== Abl interactor 1 (Abi1), Rattus norvegicus ==

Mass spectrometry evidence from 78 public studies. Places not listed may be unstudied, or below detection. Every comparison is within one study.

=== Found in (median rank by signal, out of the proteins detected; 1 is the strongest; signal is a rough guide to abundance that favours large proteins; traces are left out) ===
- lateral septum | rank 480 of 3800 (1 study)
- visual cortex | rank 380 of 1900 (1 study)
- frontal cortex | rank 790 of 5800 (2 studies, 380 to 1200)
- cerebellum molecular layer | rank 760 of 5100 (1 study)
- medial amygdala | rank 730 of 4500 (1 study)
- medial prefrontal cortex | rank 780 of 4500 (1 study)
- hippocampus | rank 800 of 4200 (10 studies, middle half 590 to 1000)
- neocortex | rank 750 of 3300 (1 study)
- cerebellar white matter | rank 920 of 4900 (1 study)
- NR8383 cells | rank 820 of 3700 (2 studies, 780 to 860)
- cortical neurons | rank 1000 of 4700 (1 study)
- glomerulus | rank 1200 of 6200 (1 study)
- lung | rank 1100 of 5100 (3 studies, 1000 to 1500)
- spinal cord | rank 1200 of 5500 (4 studies, 65 to 2100)
- nucleus accumbens | rank 1400 of 5900 (2 studies, 660 to 2100)
- brain | rank 1100 of 3000 (8 studies, middle half 920 to 1500)
- spleen | rank 1100 of 2600 (1 study)
- thymus | rank 1300 of 3800 (1 study)
- PC12 cells | rank 1300 of 3600 (1 study)
- INS-1E cells | rank 1800 of 6300 (2 studies, 1300 to 2300)
- NR8383 macrophages | rank 830 of 1300 (1 study)
- cardiac fibroblasts | rank 1300 of 2800 (1 study)
- submandibular gland | rank 1700 of 4700 (1 study)
- kidney tubules | rank 1900 of 5900 (1 study)
- cultured neuronal cells | rank 2000 of 6300 (1 study)
- cardiomyocytes | rank 1600 of 4000 (3 studies, 1400 to 2000)
- kidney | rank 1900 of 5100 (5 studies, 1400 to 2600)
- bone marrow mesenchymal stromal cells | rank 2200 of 7300 (1 study)
- cerebral cortex | rank 1700 of 3900 (1 study)
- INS-1 832/13 cells | rank 1600 of 3200 (1 study)
- prostate | rank 1700 of 3900 (1 study)
- urine | rank 1200 of 1900 (1 study)
- trigeminal ganglion | rank 2000 of 4800 (1 study)
- neurointermediate lobe of pituitary | rank 2500 of 7400 (2 studies, 2300 to 2600)
- INS-1 cells | rank 2100 of 5000 (1 study)
- primitive heart tube | rank 2500 of 7100 (1 study)
- heart | rank 2300 of 5400 (4 studies, 1000 to 2600)
- heart primordium | rank 2700 of 7200 (1 study)
- liver | rank 2200 of 3700 (7 studies, 1500 to 2500)
- skeletal muscle | rank 2200 of 3400 (1 study)
- astrocytes | rank 2200 of 3700 (1 study)
- right atrium | rank 2800 of 5700 (1 study)
- right ventricle | rank 2800 of 5300 (1 study)
- left atrium | rank 2800 of 5600 (1 study)
- left ventricle | rank 2800 of 5400 (1 study)
- oligodendrocyte precursor cells | rank 2200 of 3400 (1 study)
- Sertoli cells | rank 2800 of 4400 (1 study)
- R28 cells | rank 2900 of 4200 (1 study)

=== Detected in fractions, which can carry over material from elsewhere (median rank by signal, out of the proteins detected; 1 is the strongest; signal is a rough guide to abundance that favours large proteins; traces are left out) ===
- hippocampus, synaptoneurosomes | rank 550 of 3800 (1 study)
- brain, synaptic vesicles | rank 460 of 2300 (2 studies, 370 to 550)
- striatum, membranes | rank 580 of 2400 (1 study)
- prefrontal cortex, synaptosomes | rank 520 of 1800 (1 study)
- frontal cortex, synaptosomes | rank 1100 of 6700 (1 study)
- INS-1E cells, cytoplasm | rank 1200 of 6800 (1 study)
- INS-1E cells, membranes | rank 2500 of 9300 (1 study)

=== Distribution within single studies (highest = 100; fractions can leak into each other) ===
- brain 100, spleen 39, lung 35, kidney 19, down to testis 8
- lung 100, kidney 64, skeletal muscle 55, testis 22
- fractions of INS-1E cells: cytoplasm 100, whole 35, membranes 27, nucleus 12

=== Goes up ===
- angiotumoroids of primary rat breast tumor cells co-cultured with adipose-derived microvascular fragments in low-attachment culture vs spheroids of primary rat breast tumor cells grown in low-attachment culture | angiotumoroid (tumor cells plus microvascular fragments) vs tumor cell spheroid | 1.7x (n=4)
- neonatal rat ventricular myocytes in culture | Tbx18 transduction vs GFP transduction | 1.4x (n=5)

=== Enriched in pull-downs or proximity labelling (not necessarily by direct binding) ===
- anti-AKAP2 immunoprecipitations from primary rat cardiac fibroblasts | AKAP2 immunoprecipitation vs control IgG | quantified only in AKAP2 IP (n=3)

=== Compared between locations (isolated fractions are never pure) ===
- femoral bone tissue of rats | defect callus with scaffold vs contralateral bone, non-diabetic rats, 21 days | 1.4x lower (n=4)
- Rattus norvegicus INS-1E cells | cytoplasm vs total lysate | 2x higher (n=3)
- Rattus norvegicus INS-1E cells | membrane fraction vs total lysate | 1.6x lower (n=3)
- Rattus norvegicus INS-1E cells | nucleus vs total lysate | 2.9x lower (n=3)
- Rattus norvegicus | tubules vs glomeruli, after ex vivo perifusion | 2x lower (n=3)
- Rattus norvegicus | liver vs brain | 7.8x lower (n=8, technical repeats)
- Rattus norvegicus | testis vs kidney | 2.7x lower (n=4)

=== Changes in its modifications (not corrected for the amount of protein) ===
- S235 phosphorylation (Q9QZM5): differentiated rat L6 myotubes | hyperosmotic stress vs untreated | 2.8x higher (n=3)
- S238 phosphorylation (Q9QZM5): differentiated rat L6 myotubes | hyperosmotic stress vs untreated | 2.5x higher (n=3)